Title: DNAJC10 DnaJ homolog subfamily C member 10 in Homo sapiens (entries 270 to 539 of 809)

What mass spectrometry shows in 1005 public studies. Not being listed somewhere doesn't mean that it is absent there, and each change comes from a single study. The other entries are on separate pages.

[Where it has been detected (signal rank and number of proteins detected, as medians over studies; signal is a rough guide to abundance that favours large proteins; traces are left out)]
- ARPE-19 cells	rank 2200 of 6600 (2 studies, 1600 to 2700)
- A2780 cells	rank 2300 of 7300 (3 studies, 1800 to 3000)
- MCF10A cells	rank 2200 of 6800 (6 studies, 1100 to 3000)
- BT-474 cells	rank 2100 of 6100 (3 studies, 1600 to 2700)
- pancreas	rank 2100 of 6200 (3 studies, 1500 to 3200)
- MM.1S cells	rank 2000 of 5600 (8 studies, middle half 1400 to 2400)
- thoracic aorta	rank 2200 of 6800 (1 study)
- tumor pericytes	rank 2000 of 5600 (1 study)
- skeletal muscle myotubes	rank 1600 of 3400 (2 studies, 1300 to 1900)
- ovarian carcinoma	rank 1800 of 4400 (1 study)
- A-498 cells	rank 2000 of 5300 (2 studies, 1900 to 2100)
- right atrial appendage	rank 1700 of 3900 (1 study)
- BJ fibroblasts	rank 1400 of 2500 (1 study)
- LGG275 astrocytoma cells	rank 2000 of 5300 (1 study)
- HUVEC-CS cells	rank 2100 of 5900 (1 study)
- SCC13 cells	rank 1800 of 4400 (1 study)
- GSC456 glioblastoma stem cells	rank 2300 of 7000 (1 study)
- medulloblastoma tumor	rank 2500 of 8300 (1 study)
- 451Lu cells	rank 1800 of 4000 (1 study)
- colorectal tumor	rank 2200 of 6100 (3 studies, 1200 to 2800)
- adipose-derived stem cells	rank 1600 of 3100 (1 study)
- DU145 cells	rank 2200 of 6200 (2 studies, 2100 to 2300)
- RCC4 cells	rank 2200 of 6300 (1 study)
- AGS cells	rank 2000 of 5300 (3 studies, 1900 to 2200)
- A549-hACE2 cells	rank 2300 of 6700 (1 study)
- K562 cells	rank 2300 of 6500 (18 studies, middle half 2000 to 3000)
- A431 cells	rank 2200 of 6200 (2 studies, 2000 to 2500)
- HT-1080 cells	rank 2000 of 5000 (5 studies, 1200 to 2600)
- RPE1 cells	rank 1700 of 3800 (4 studies, 1300 to 2500)
- lung	rank 2200 of 5800 (5 studies, 1700 to 2900)
- osteoblasts	rank 2400 of 7100 (1 study)
- MelJuSo cells	rank 2300 of 6700 (1 study)
- lung microvascular endothelial cells	rank 1900 of 4600 (1 study)
- HCCLM3 cells	rank 2200 of 5800 (1 study)
- TEX cells	rank 2400 of 6800 (1 study)
- cultured breast cell line	rank 2400 of 6900 (1 study)
- Caco-2 cells	rank 2000 of 4900 (4 studies, 1000 to 2700)
- 92-1 cells	rank 1600 of 2900 (1 study)
- diffuse intrinsic pontine glioma cells	rank 1700 of 3300 (1 study)
- A549-hACE2 cells (Homo sapiens with Severe acute respiratory syndrome coronavirus 2)	rank 2400 of 6700 (1 study)
- JHOC-5 cells	rank 2400 of 6900 (2 studies, 2100 to 2700)
- lung tumor	rank 2200 of 5700 (4 studies, 1600 to 2900)
- LNCaP cells	rank 2300 of 6300 (5 studies, 1600 to 4100)
- ECRF24 cells	rank 1700 of 3300 (1 study)
- PEO1 cells	rank 2300 of 6300 (1 study)
- differentiated neurons	rank 1600 of 3200 (1 study)
- HEK293T cells (Homo sapiens with Severe acute respiratory syndrome coronavirus 2)	rank 2100 of 5200 (1 study)
- NCI-H929 cells	rank 2700 of 8500 (1 study)
- HaCaT cells	rank 2700 of 8400 (3 studies, 2400 to 3700)
- cardiac organoids	rank 2100 of 5200 (2 studies, 2100 to 2200)
- luminal progenitor cells	rank 2200 of 5800 (1 study)
- AC16 cells	rank 2400 of 6500 (2 studies, 2100 to 2600)
- KURAMOCHI cells	rank 2100 of 5100 (1 study)
- OPM-2 cells	rank 2700 of 8100 (1 study)
- amniotic fluid cells	rank 1500 of 2700 (1 study)
- SGBS preadipocytes	rank 1500 of 2600 (1 study)
- iPSC-derived myoblasts	rank 2200 of 5700 (1 study)
- cytotrophoblast progenitor cells	rank 1600 of 2900 (1 study)
- H1299 cells	rank 2500 of 7300 (3 studies, 2100 to 3500)
- Huh7 cells (Homo sapiens with Dengue virus)	rank 1300 of 1800 (1 study)
- microglia	rank 2500 of 7200 (1 study)
- A549 cells	rank 2400 of 6500 (23 studies, middle half 2100 to 3000)
- dermal fibroblasts	rank 2200 of 5700 (9 studies, middle half 1600 to 2400)
- iPSC-derived retinal pigment epithelium	rank 2600 of 7600 (1 study)
- granulosa cells	rank 1900 of 4000 (4 studies, 1100 to 2700)
- myoblasts	rank 1600 of 2700 (2 studies, 1100 to 2000)
- HEK293T cells	rank 2300 of 5700 (36 studies, middle half 1900 to 2600)
- KM12C cells	rank 2500 of 6800 (1 study)
- peripheral blood leukocytes	rank 1900 of 4100 (1 study)
- KM12 cells	rank 2200 of 5500 (2 studies, 910 to 3600)
- iPSC-derived podocytes	rank 1800 of 3400 (1 study)
- OE19 cells	rank 1700 of 3200 (1 study)
- NCI-H838 cells	rank 1700 of 3100 (1 study)
- keratinocytes	rank 1900 of 4100 (6 studies, 1400 to 2400)
- glioma stem cells	rank 2800 of 8500 (2 studies, 2700 to 2800)
- WI-38 cells	rank 1500 of 2500 (1 study)
- KMS-34 cells	rank 2100 of 4700 (1 study)
- MNT-1 cells	rank 2300 of 5800 (2 studies, 2000 to 2600)
- adipocytes	rank 1700 of 3000 (1 study)
- circulating osteoprogenitor cells	rank 1600 of 2900 (1 study)
- HCT-15 cells	rank 2200 of 5400 (1 study)
- DLD-1 cells	rank 2500 of 6600 (5 studies, 1400 to 3100)
- teratoma	rank 1800 of 3400 (1 study)
- testis	rank 2300 of 5700 (1 study)
- K029A cells	rank 2500 of 6600 (1 study)
- skull	rank 2000 of 4200 (2 studies, 1500 to 2500)
- HFF-1 cells (Homo sapiens with Monkeypox virus)	rank 1700 of 3000 (1 study)
- CD34+ hematopoietic stem/progenitor cells	rank 2600 of 7000 (1 study)
- MDA-MB-231 cells	rank 2200 of 4900 (29 studies, middle half 1700 to 2500)
- PNT1A cells	rank 2300 of 5300 (1 study)
- blood platelets	rank 1900 of 3700 (2 studies, 1800 to 1900)
- UT-7 cells	rank 2400 of 5900 (1 study)
- A549-ACE2 cells (Homo sapiens with Severe acute respiratory syndrome-related coronavirus)	rank 2300 of 5700 (1 study)
- DAOY cells	rank 2600 of 7000 (1 study)
- cartilage chondrocytes	rank 1700 of 3100 (1 study)
- RERF-LC-KJ cells	rank 1800 of 3300 (1 study)
- meninges	rank 1700 of 3100 (1 study)
- AC16 cells (Homo sapiens with Severe acute respiratory syndrome coronavirus 2)	rank 2100 of 4400 (1 study)
- dermal microvascular endothelial cells	rank 2600 of 6700 (2 studies, 2300 to 2800)
- SaOS-2 cells	rank 2300 of 5400 (2 studies, 2000 to 2600)
- thyroid gland	rank 2000 of 4100 (2 studies, 1900 to 2100)
- cerebral organoids	rank 2500 of 6100 (6 studies, 880 to 3500)
- CD4+ CAR-T cells	rank 2200 of 5100 (1 study)
- MCF-7 cells	rank 2600 of 6600 (17 studies, middle half 2400 to 3000)
- pancreatic stroma	rank 2300 of 5300 (1 study)
- SKM-1 cells	rank 2400 of 6000 (1 study)
- HEK293 cells	rank 2600 of 6800 (36 studies, middle half 2100 to 2900)
- pancreatic islets	rank 2400 of 5800 (2 studies, 2300 to 2500)
- Panc-1 cells	rank 2600 of 6600 (5 studies, 1600 to 3900)
- glioblastoma stem cells	rank 1600 of 2500 (1 study)
- brainstem organoids	rank 1700 of 3000 (1 study)
- vertebra bone marrow	rank 2300 of 5400 (1 study)
- monocyte-derived macrophages	rank 2200 of 5000 (8 studies, middle half 1800 to 2400)
- SNU-423 cells	rank 2600 of 6600 (1 study)
- IMR-90 cells	rank 2800 of 7500 (1 study)
- pancreatic ductal adenocarcinoma xenograft (Homo sapiens with Mus musculus)	rank 1700 of 2800 (1 study)
- OECM-1 cells	rank 2600 of 6700 (1 study)
- colon goblet cells	rank 2600 of 6800 (1 study)
- T-REx-293 cells	rank 2700 of 7100 (2 studies, 2600 to 2800)
- white matter	rank 2700 of 6900 (1 study)
- A673 cells	rank 2500 of 5900 (2 studies, 2400 to 2500)
- iPSC-derived midbrain dopaminergic neurons	rank 2600 of 6800 (2 studies, 2400 to 2900)
- medulloblastoma	rank 2800 of 7700 (2 studies, 2500 to 3100)
- T24 cells	rank 2400 of 5700 (3 studies, 1800 to 3300)
- MOLM-13 cells	rank 2800 of 7600 (2 studies, 2800 to 2900)
- CHME3 cells	rank 2000 of 3800 (1 study)
- stem cell-derived cardiomyocyte aggregates	rank 2000 of 4000 (1 study)
- nasal epithelium ALI culture (Homo sapiens with Severe acute respiratory syndrome coronavirus 2)	rank 2100 of 4300 (1 study)
- ACHN cells	rank 1900 of 3400 (1 study)
- ABC-1 cells	rank 1900 of 3300 (1 study)
- nasal epithelium ALI culture	rank 2100 of 4300 (1 study)
- MKN45 cells	rank 1600 of 2400 (1 study)
- T2 cells	rank 2200 of 4700 (1 study)
- podocytes	rank 1800 of 2900 (1 study)
- LP-1 cells	rank 3000 of 8100 (1 study)
- RS4;11 cells	rank 2500 of 5800 (1 study)
- monocytes	rank 1700 of 2600 (2 studies, 1600 to 1800)
- GP2d cells	rank 2600 of 6200 (1 study)
- THP-1 cells	rank 2400 of 5500 (14 studies, middle half 2100 to 2700)
- LS1034 cells	rank 2900 of 7900 (1 study)
- myoblasts (Homo sapiens with Zika virus)	rank 1900 of 3300 (1 study)
- dental pulp stem cells	rank 2200 of 4400 (1 study)
- 22Rv1 cells	rank 2400 of 5200 (7 studies, 1500 to 3400)
- Capan-2 cells	rank 2000 of 3600 (2 studies, 1500 to 2500)
- metastatic pancreatic ductal adenocarcinoma tumor	rank 2800 of 7000 (1 study)
- SK-MEL-239 cells	rank 2300 of 4700 (1 study)
- Caco-2 cells (Homo sapiens with Severe acute respiratory syndrome coronavirus 2)	rank 2400 of 5100 (4 studies, 1800 to 2700)
- T47D cells	rank 2600 of 5900 (3 studies, 2400 to 3400)
- bronchoalveolar lavage fluid	rank 2300 of 4600 (1 study)
- stem cell-derived cerebral organoids	rank 2500 of 5600 (1 study)
- vertebra	rank 2500 of 5700 (1 study)
- macrophages	rank 2100 of 3900 (1 study)
- KG-1 cells	rank 2600 of 6000 (1 study)
- BT12 cells	rank 1600 of 2400 (1 study)
- SW620 cells	rank 2800 of 6800 (3 studies, 2600 to 2900)
- pancreatic β-like cell spheroids	rank 1600 of 2400 (1 study)
- OVSAHO cells	rank 2400 of 5000 (1 study)
- iPSC-derived midbrain progenitor cells	rank 2800 of 6700 (1 study)
- nasal mucosa	rank 2100 of 4000 (1 study)
- carotid atherosclerotic plaque	rank 2300 of 4400 (1 study)
- chronic lymphocytic leukemia cells	rank 2000 of 3400 (2 studies, 1700 to 2300)
- alveolar type 2 epithelial cells	rank 1700 of 2600 (1 study)
- HAP1 cells	rank 2900 of 7100 (10 studies, middle half 2500 to 3200)
- induced neurons	rank 2800 of 6700 (4 studies, 630 to 3000)
- OCI cells	rank 1800 of 2900 (1 study)
- jejunal enteroids	rank 2800 of 6700 (1 study)
- SF188 cells	rank 1800 of 2800 (1 study)
- SEM cells	rank 3100 of 8100 (1 study)
- SUM159PT cells	rank 2600 of 5600 (5 studies, 1700 to 3500)
- cultured adipocytes	rank 2700 of 6000 (1 study)
- iPSC-derived cardiomyocyte differentiation culture	rank 2300 of 4400 (1 study)
- BeWo b30 cells	rank 2200 of 4000 (1 study)
- 1321N1 cells	rank 3600 of 11000 (1 study)
- SK-N-BE(2) cells	rank 2800 of 6600 (2 studies, 2400 to 3200)
- induced hepatocytes	rank 2700 of 5900 (1 study)
- PL-21 cells	rank 2600 of 5700 (1 study)
- SiHa cells (Homo sapiens with Human papillomavirus type 16)	rank 2200 of 3900 (1 study)
- KCNR cells	rank 3300 of 8700 (1 study)
- Ewing sarcoma cells	rank 3000 of 7300 (1 study)
- HEK293 Flp-In cells	rank 3300 of 8400 (1 study)
- GAMG cells	rank 3000 of 7000 (2 studies, 2300 to 3600)
- Kasumi-1 cells	rank 2400 of 4500 (3 studies, 1600 to 2400)
- KBM-7 cells	rank 3100 of 7500 (1 study)
- SK-HEP-1 cells	rank 2100 of 3600 (1 study)
- pelvis	rank 2600 of 5400 (1 study)
- giant cell tumor of bone cells	rank 3000 of 7000 (1 study)
- ML-2 cells	rank 2700 of 5800 (1 study)
- NB4 cells	rank 2500 of 4900 (2 studies, 2100 to 2900)
- choroid plexus organoids	rank 2800 of 6300 (1 study)
- C3A cells	rank 2100 of 3400 (1 study)
- platelets	rank 2100 of 3300 (2 studies, 2000 to 2200)
- SK-BR-3 cells	rank 2700 of 5600 (1 study)
- MOLT-4 cells	rank 2700 of 5600 (2 studies, 2100 to 3200)
- HaCaT cells (Homo sapiens with Human alphaherpesvirus 1)	rank 2700 of 5800 (1 study)
- epithelial cells	rank 1900 of 2900 (1 study)
- Huh1 cells	rank 2800 of 5900 (2 studies, 2000 to 3600)
- iPSC-derived cortical neurons	rank 2700 of 5500 (2 studies, 2400 to 2900)
- monocytes (Homo sapiens with Zika virus)	rank 1900 of 2800 (1 study)
- LS174T cells	rank 2800 of 6000 (1 study)
- Jurkat cells	rank 3000 of 6800 (9 studies, middle half 3000 to 3600)
- AML cells	rank 2800 of 5800 (4 studies, 2200 to 4100)
- A549 cells (Homo sapiens with Severe acute respiratory syndrome coronavirus 2)	rank 2800 of 6000 (2 studies, 1900 to 3700)
- kidney organoids	rank 2400 of 4200 (1 study)
- pelvis bone marrow	rank 2700 of 5500 (1 study)
- iPSC-derived macrophages	rank 2700 of 5300 (3 studies, 2400 to 3000)
- intracellular in epithelial cells (Pseudomonas aeruginosa with Homo sapiens)	rank 2400 of 4200 (1 study)
- peripheral blood mononuclear cells	rank 2900 of 6100 (4 studies, 1100 to 3700)
- OCI-AML2 cells	rank 2700 of 5200 (2 studies, 2200 to 3100)
- MIA PaCa-2 cells	rank 3000 of 6800 (5 studies, 2400 to 4100)
- Patu-T cells	rank 1900 of 2800 (1 study)
- 2102Ep cells	rank 2100 of 3200 (1 study)
- AMO-1 cells	rank 2700 of 5300 (1 study)
- kidney cortex	rank 2900 of 6200 (1 study)
- urinary bladder	rank 2000 of 3100 (2 studies, 900 to 3200)
- pluripotent stem cells	rank 2800 of 5600 (1 study)
- neuroepithelial stem cells	rank 2100 of 3200 (1 study)
- U251 cells	rank 3000 of 6600 (2 studies, 2500 to 3600)
- endometrium	rank 2300 of 4000 (1 study)
- trophoblast stem cells	rank 2700 of 5200 (2 studies, 2000 to 3400)
- RKO cells	rank 3100 of 7100 (4 studies, 2600 to 5000)
- organotypic epidermis	rank 3100 of 6700 (1 study)
- OCI-AML3 cells	rank 2700 of 5200 (2 studies)
- H9 embryonic stem cells	rank 2500 of 4600 (1 study)
- ChiPS4 cells	rank 2300 of 3900 (1 study)
- double-positive cells	rank 2900 of 5800 (1 study)
- SK-MEL-2 cells	rank 3100 of 6600 (1 study)
- HBEC3-KT cells	rank 2600 of 4600 (1 study)
- MKL-1 cells (Homo sapiens with Merkel cell polyomavirus)	rank 2400 of 3900 (1 study)
- Mono-Mac-6 cells	rank 2900 of 6000 (1 study)
- A549-ACE2 cells	rank 2900 of 5700 (3 studies, 2600 to 3200)
- CaOV3 cells	rank 2700 of 5000 (1 study)
- skin	rank 2100 of 3000 (1 study)
- Caki-2 cells	rank 2200 of 3300 (1 study)
- NBL-S cells	rank 2400 of 3900 (1 study)
- HMy2.C1R cells	rank 3400 of 7700 (1 study)
- Mast97 cells	rank 3600 of 8700 (1 study)
- kidney	rank 2600 of 4500 (3 studies, 2000 to 3400)
- H441 cells	rank 3400 of 7700 (2 studies, 2800 to 4000)
- leukemic stem/progenitor cells	rank 3400 of 7800 (1 study)
- ES-2 cells	rank 2700 of 4800 (1 study)
- MDA-MB-468 cells	rank 3000 of 6200 (4 studies, 1700 to 3500)
- tonsil	rank 2700 of 5000 (1 study)
- MEG-01 cells	rank 3300 of 7300 (2 studies, 2700 to 4000)
- OKF6/TERT1 cells	rank 2500 of 4100 (1 study)
- brain organoids (Homo sapiens with Oropouche virus)	rank 2800 of 5200 (1 study)
- neurons	rank 3000 of 5800 (1 study)
- LM3 cells	rank 2800 of 5300 (1 study)
- BxPC-3 cells	rank 2300 of 3400 (2 studies, 2200 to 2300)
- HCC1937 cells	rank 2500 of 4100 (1 study)
- breast tumor	rank 2700 of 4600 (3 studies, 2600 to 3500)
- KG-1a cells	rank 3000 of 6000 (1 study)
- OCI-AML5 cells	rank 3000 of 5900 (1 study)
- right atrium	rank 2800 of 5200 (1 study)
- 143B cells	rank 2700 of 4500 (1 study)
- NCI-H2030 cells	rank 3000 of 5600 (2 studies, 2800 to 3200)
- NIH:OVCAR-3 cells	rank 2800 of 4900 (1 study)
- SW480 cells	rank 3400 of 7400 (6 studies, 2000 to 3800)
- breast	rank 3200 of 6600 (2 studies, 3000 to 3500)
- SIG-M5 cells	rank 3000 of 5800 (1 study)
- rectal cancer	rank 2500 of 4000 (1 study)
- gingival fibroblasts (Homo sapiens with Human alphaherpesvirus 1)	rank 2900 of 5200 (1 study)
- HEL92.1.7 cells	rank 3100 of 5800 (1 study)
- A549-ACE2 cells (Homo sapiens with Severe acute respiratory syndrome coronavirus 2)	rank 3000 of 5700 (3 studies, 2600 to 3100)
- SW480 and SW620 cells	rank 2400 of 3700 (1 study)
- skull bone marrow	rank 2600 of 4300 (1 study)
- AsPC-1 cells	rank 3300 of 6700 (1 study)
- intestinal organoid monolayers (Homo sapiens with microbial community)	rank 3200 of 6300 (1 study)
- osteosarcoma cells	rank 3400 of 7100 (1 study)
- SD-1 cells	rank 3100 of 5700 (1 study)
- T cells	rank 2700 of 4400 (1 study)